TG 18:3_38:2

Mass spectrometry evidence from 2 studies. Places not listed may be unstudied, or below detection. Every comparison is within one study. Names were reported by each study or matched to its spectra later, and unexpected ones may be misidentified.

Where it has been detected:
  liver (Mus musculus); 1 study
  liver tumor (Mus musculus); 1 study

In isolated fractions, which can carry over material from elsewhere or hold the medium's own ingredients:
  SH-SY5Y cells, endolysosomes (Homo sapiens); 1 study

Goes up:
  high fat diet vs control diet, both PBS injected [liver of adult male C57BL/6N mice]: 3.8-fold (n=4)